PF3D7_0310800 (Uncharacterized protein) in Plasmodium falciparum [O77359]

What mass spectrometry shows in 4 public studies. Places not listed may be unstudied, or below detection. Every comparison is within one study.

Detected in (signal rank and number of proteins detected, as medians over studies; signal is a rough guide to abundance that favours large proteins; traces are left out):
  cultured cells (Plasmodium falciparum with Homo sapiens) — #630 of 2500 (1 study)
  cultured cells — #1700 of 3800 (2 studies, 1500 to 1800)
  gametocytes — #2000 of 4700 (1 study)

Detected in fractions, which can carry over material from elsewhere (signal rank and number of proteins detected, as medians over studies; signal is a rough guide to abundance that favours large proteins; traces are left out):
  gametocytes, 25-35% sucrose fraction — #480 of 1600 (1 study)